Title: Macaca fascicularis MFF Mitochondrial fission factor

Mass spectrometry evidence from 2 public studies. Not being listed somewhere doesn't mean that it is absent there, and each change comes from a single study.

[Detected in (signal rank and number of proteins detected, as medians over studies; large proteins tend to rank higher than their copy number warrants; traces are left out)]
  cerebral cortex  #1400 of 5300 (1 study)
  spinal cord  #1800 of 5200 (1 study)

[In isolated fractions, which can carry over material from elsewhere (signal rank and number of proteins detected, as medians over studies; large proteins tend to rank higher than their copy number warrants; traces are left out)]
  cerebral cortex, synaptosomes  #1800 of 7900 (1 study)